## Metabolites and lipids detected in human urinary tract cancer cell lines

Untreated human cancer cell lines from the urinary tract, largely urothelial bladder carcinomas, were cultured and analysed by liquid chromatography–mass spectrometry. The analysis covered polar metabolites and lipids.

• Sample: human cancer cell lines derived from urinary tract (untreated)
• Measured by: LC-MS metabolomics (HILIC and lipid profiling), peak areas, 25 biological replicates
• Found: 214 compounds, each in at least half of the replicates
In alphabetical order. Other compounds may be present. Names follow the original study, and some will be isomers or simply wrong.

• 1-Methylnicotinamide
• 2'-Deoxyadenosine
• 2'-Deoxycytidine
• 2-Aminoadipic acid
• 2-Hydroxybutyric acid
• 2-Hydroxyglutaric acid
• 2-Oxoglutaric acid
• 3-Methyladipic acid or Pimelic acid
• 3-Phosphoglyceric acid
• 4-Pyridoxic acid
• 5-Hydroxyindoleacetic acid
• 6-Phosphogluconic acid
• Acetylcholine
• Acetylglycine
• Aconitic acid
• Adenine
• Adenosine
• Adipic acid
• Alanine
• Allantoin
• AMP
• Anserine
• Anthranilic acid
• Arginine
• Asparagine
• Aspartic acid
• beta-Alanine
• Betaine
• Butyrylcarnitine or Isobutyrylcarnitine
• cAMP
• CAR 12:0
• CAR 14:0
• CAR 16:0
• CAR 18:0
• CAR 18:1
• CAR 20:4
• CAR 2:0
• CAR 3:0
• CAR 3:0;DC
• CAR 6:0
• Carnitine
• Carnosine
• CE 14:0
• CE 16:0
• CE 16:1
• CE 18:0
• CE 18:1
• CE 18:2
• CE 18:3
• CE 20:3
• CE 20:4
• CE 20:5
• CE 22:6
• Choline
• Citric acid
• Citrulline
• CMP
• Creatine
• Creatinine
• Cystathionine
• Cytidine
• dCMP
• DG 34:1
• DG 34:2
• DG 36:1
• DG 36:2
• Dihydroxyacetone phosphate or Glyceraldehyde 3-phosphate
• Dimethylglycine
• Erythrose 4-phosphate
• Fumaric acid or Maleic acid or 2-Oxoisovaleric acid
• GABA
• Gamma-butyrobetaine
• Glucuronic acid
• Glutamic acid
• Glutamine
• Glutathione
• Glutathione disulfide
• Glycerol 3-phosphate
• Glycerophosphocholine
• Glycine
• GMP
• Guanosine
• Heptanoylcarnitine
• Hexose
• Hexose phosphate
• Histidine
• Homocysteine
• Hydroxyproline
• Hypoxanthine
• Inosine
• Inositol
• Isocitric acid
• Isoleucine
• Kynurenic acid
• Kynurenine
• Lactic acid
• Leucine
• LPC 14:0
• LPC 16:0
• LPC 16:1
• LPC 18:0
• LPC 18:1
• LPC 18:2
• LPC 20:3
• LPC 20:4
• LPC 22:6
• LPE 16:0
• LPE 18:0
• LPE 18:1
• LPE 20:4
• LPE 22:6
• Lysine
• Malic acid
• Malondialdehyde
• Methionine
• Methionine sulfoxide
• N-Carbamoyl-beta-alanine
• NAD+
• NADP+
• Nicotinamide
• NMMA
• Ornithine
• Oxalic acid
• Pantothenic acid
• PC 32:0
• PC 32:1
• PC 32:2
• PC 34:1
• PC 34:2
• PC 34:3
• PC 34:4
• PC 36:1
• PC 36:2
• PC 36:3
• PC 36:4
• PC 38:2
• PC 38:4
• PC 38:5
• PC 38:6
• PC 40:6
• Phenylalanine
• Phosphocreatine
• Phosphoenolpyruvic acid
• Pipecolic acid
• Proline
• Putrescine
• Pyroglutamic acid
• Ribose 5-phosphate or Ribulose 5-phosphate
• S-Adenosylhomocysteine
• Sarcosine
• Serine
• Serotonin
• SM 34:1;O2
• SM 34:2;O2
• SM 40:1;O2
• SM with a 14:0 acyl chain
• SM with a 18:0 acyl chain
• SM with a 18:1 acyl chain
• SM with a 18:2 acyl chain
• SM with a 22:1 acyl chain
• SM with a 24:0 acyl chain
• SM with a 24:1 acyl chain
• Sorbitol
• Succinic acid or Methylmalonic acid
• Symmetric dimethylarginine or Asymmetric dimethylarginine
• Taurine
• TG 46:0
• TG 46:1
• TG 46:2
• TG 48:0
• TG 48:1
• TG 48:2
• TG 48:3
• TG 50:0
• TG 50:1
• TG 50:2
• TG 50:3
• TG 52:1
• TG 52:2
• TG 52:3
• TG 52:4
• TG 52:5
• TG 54:1
• TG 54:2
• TG 54:3
• TG 54:4
• TG 54:5
• TG 54:6
• TG 54:7
• TG 56:2
• TG 56:3
• TG 56:4
• TG 56:5
• TG 56:6
• TG 56:7
• TG 56:8
• TG 58:6
• TG 58:7
• TG 58:8
• Thiamine
• Threonine
• Thymidine
• Thymine
• Tryptophan
• Tyrosine
• UDP-galactose or UDP-glucose
• UMP
• Uracil
• Uric acid
• Uridine
• Valerylcarnitine or Isovalerylcarnitine or 2-Methylbutyroylcarnitine
• Valine
• Xanthine
• Xanthosine

Because a fixed targeted panel was used, the list shows measurable metabolites rather than a complete inventory. It covers central carbon metabolism, amino acids, nucleotides, carnitines and several lipid classes. Serotonin is probably taken up from serum in the culture medium rather than made by the cells.